# Serum metabolites in adult zebrafish with antimicrobial depletion of the gut microbiota

Adult zebrafish were treated through their water with penicillin, streptomycin, kanamycin, ampicillin and amphotericin B to remove gut microbes, or kept in autoclaved water as controls. Serum was prepared from blood drained from a tail wound, and a targeted panel of polar metabolites was measured by HILIC mass spectrometry in positive mode.

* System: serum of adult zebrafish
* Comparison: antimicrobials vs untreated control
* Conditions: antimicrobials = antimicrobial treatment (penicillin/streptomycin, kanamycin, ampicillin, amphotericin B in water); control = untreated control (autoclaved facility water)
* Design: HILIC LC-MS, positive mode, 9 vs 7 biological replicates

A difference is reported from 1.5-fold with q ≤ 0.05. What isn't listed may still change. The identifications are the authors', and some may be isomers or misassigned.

Of 32 compounds compared, 1 was higher and none lower in “antimicrobials” than in “control”.

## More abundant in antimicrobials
molecule	factor
Guanine	7.4x

Guanine, a purine base that gut bacteria can degrade, rises in serum of treated fish. Fish skin contains guanine crystals in its reflective pigment cells, and blood taken from a tail cut could pick some up, so this is worth keeping in mind alongside a loss of microbial purine breakdown.